== Lysosome-associated membrane glycoprotein 1 (Lamp1), Rattus norvegicus ==

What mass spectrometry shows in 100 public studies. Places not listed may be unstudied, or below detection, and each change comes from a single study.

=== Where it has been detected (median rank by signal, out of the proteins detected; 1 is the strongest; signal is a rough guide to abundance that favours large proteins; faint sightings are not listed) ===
• bone marrow mesenchymal stromal cells  #68 of 7300 (1 study)
• NR8383 cells  #130 of 6000 (1 study)
• cardiac fibroblasts  #120 of 2800 (1 study)
• Sertoli cells  #170 of 4400 (1 study)
• intestinal fluid  #95 of 480 (1 study)
• spermatids  #280 of 4200 (1 study)
• spermatocytes  #300 of 4300 (1 study)
• cultured neuronal cells  #420 of 6300 (1 study)
• atrial cardiomyocytes  #430 of 4400 (1 study)
• spinal cord  #570 of 5500 (4 studies, 400 to 2600)
• lung  #610 of 5100 (3 studies, 530 to 1500)
• kidney  #560 of 4000 (6 studies, 320 to 3100)
• trigeminal ganglion  #610 of 4800 (1 study)
• kidney tubules  #690 of 5900 (1 study)
• spleen  #490 of 2600 (1 study)
• heart primordium  #890 of 7200 (1 study)
• periodontal ligament  #270 of 600 (1 study)
• INS-1 832/13 cells  #630 of 3200 (1 study)
• cardiomyocytes  #660 of 3500 (4 studies, 220 to 1100)
• submandibular gland  #780 of 4700 (1 study)
• INS-1 cells  #840 of 5000 (1 study)
• INS-1E cells  #940 of 6300 (2 studies, 890 to 990)
• testis  #700 of 3000 (4 studies, 590 to 1500)
• primitive heart tube  #1100 of 7100 (1 study)
• liver microtissues  #400 of 880 (1 study)
• glomerulus  #1100 of 6200 (1 study)
• bronchoalveolar lavage fluid  #460 of 1100 (1 study)
• astrocytes  #660 of 2200 (2 studies, 330 to 990)
• cortical neurons  #820 of 3300 (2 studies, 200 to 1500)
• R28 cells  #930 of 4200 (1 study)
• blood  #540 of 1400 (1 study)
• neurointermediate lobe of pituitary  #1300 of 7400 (2 studies, 1100 to 1400)
• RCS cells  #860 of 3400 (1 study)
• biotube graft  #690 of 1600 (1 study)
• PC12 cells  #1100 of 3700 (2 studies, 620 to 1600)
• left atrium  #1300 of 5600 (1 study)
• lateral septum  #1100 of 3800 (1 study)
• right atrium  #1400 of 5700 (1 study)
• liver  #1100 of 3300 (13 studies, middle half 990 to 1500)
• C6 cells  #700 of 1300 (1 study)
• oligodendrocyte precursor cells  #1100 of 3400 (1 study)
• cardiomyocyte-neuron co-culture  #1000 of 2500 (1 study)
• cochlea  #920 of 2000 (1 study)
• heart left ventricle  #1200 of 3300 (4 studies, 1000 to 2700)
• medial amygdala  #1400 of 4500 (1 study)
• heart  #1200 of 3100 (10 studies, middle half 1100 to 1600)
• colon  #930 of 1800 (1 study)
• left ventricle  #1600 of 5400 (1 study)
• spinal dorsal horn  #1000 of 1700 (1 study)
• nucleus accumbens  #1900 of 5900 (2 studies, 1800 to 2100)
• urine  #1100 of 1900 (1 study)
• right ventricle  #2000 of 5300 (1 study)
• heart ventricle  #1300 of 2100 (1 study)
• skeletal muscle  #1400 of 2600 (2 studies, 1000 to 1800)
• hippocampus  #1900 of 4600 (8 studies, middle half 1700 to 2200)
• brain  #1600 of 3200 (7 studies, 830 to 2200)
• cerebral cortex  #2000 of 3900 (1 study)
• ovary  #1600 of 2400 (1 study)
• frontal cortex  #2800 of 6700 (1 study)
• neocortex  #2000 of 3300 (1 study)
• cerebellar white matter  #2800 of 4900 (1 study)
• cerebellum molecular layer  #3100 of 5100 (1 study)

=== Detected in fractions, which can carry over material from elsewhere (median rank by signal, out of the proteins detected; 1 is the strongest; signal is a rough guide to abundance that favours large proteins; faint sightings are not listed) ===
• C6 cells, extracellular vesicles  #14 of 140 (1 study)
• L6 myoblasts, membranes  #160 of 6200 (1 study)
• cortical neurons, cell surface  #100 of 830 (1 study)
• kidney, mitochondria  #120 of 810 (1 study)
• spleen, extracellular matrix extract  #110 of 480 (1 study)
• INS-1E cells, membranes  #740 of 9300 (1 study)
• liver, microsomes  #660 of 5400 (1 study)
• brain, synaptic vesicles  #650 of 3200 (1 study)
• INS-1E cells, nucleus  #1400 of 9300 (1 study)
• frontal cortex, synaptosomes  #2000 of 6700 (1 study)

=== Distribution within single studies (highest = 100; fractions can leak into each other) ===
• kidney 100, testis 64, lung 62, spleen 62, down to skeletal muscle 18
• microvascular fragment spheroids 100, angiotumoroids 83, tumor cell spheroids 48
• fractions of INS-1E cells: membranes 100, whole 61, nucleus 42, cytoplasm 4

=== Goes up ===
• angiotumoroids of primary rat breast tumor cells co-cultured with adipose-derived microvascular fragments in low-attachment culture vs spheroids of primary rat breast tumor cells grown in low-attachment culture; angiotumoroid (tumor cells plus microvascular fragments) vs tumor cell spheroid: 1.7-fold (n=4)
• right brain hemisphere of postnatal day 7 Wistar rat pups; hypoxia-ischemia with placebo vs sham surgery: 1.6-fold (n=12)
• hippocampus of young (1.5-month-old) male rats; NHE6 knockout vs wild type: 1.9-fold (n=7)
• hippocampus of 8.5-month-old male rats; NHE6 knockout vs wild type: 1.9-fold (n=7)
• membrane-enriched fraction of rat L6 myoblast cell line differentiated into myotubes; 3 days of differentiation vs undifferentiated myoblasts: 1.5-fold (n=3)
• rat RCS chondrosarcoma cells; Torin1 vs untreated, wild type: 1.5-fold (n=4)
• rat RCS chondrosarcoma cells; Torin1 vs untreated, Fam134a knockout: 1.6-fold (n=4)

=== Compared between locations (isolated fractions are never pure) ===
• Rattus norvegicus brain; synaptic vesicle fraction vs synaptosome fraction: 2.6-fold higher (n=3)
• Rattus norvegicus; C6 glioma cells vs astrocytes: 4.1-fold lower (n=11)
• Rattus norvegicus; cardiac fibroblasts vs cardiomyocytes: 2.6-fold higher (n=3)
• femoral bone tissue of rats; defect callus with scaffold vs contralateral bone, non-diabetic rats, 21 days: 1.4-fold higher (n=4)
• femoral bone tissue of rats; defect callus with scaffold vs contralateral bone, diabetic rats, 21 days: 2-fold higher (n=4)
• Rattus norvegicus INS-1E cells; cytoplasm vs total lysate: 19-fold lower (n=3)
• Rattus norvegicus; kidney vs liver: 2.5-fold higher (n=3)
• Rattus norvegicus; tubules vs glomeruli, after ex vivo perifusion: 2.4-fold higher (n=3)
• heart tissue of rats; right atrium vs right ventricle: 1.7-fold higher (n=3)
• Rattus norvegicus; testis vs liver, both fresh frozen: 2.1-fold higher (n=4)
• Rattus norvegicus; testis vs liver: 1.9-fold higher (n=3)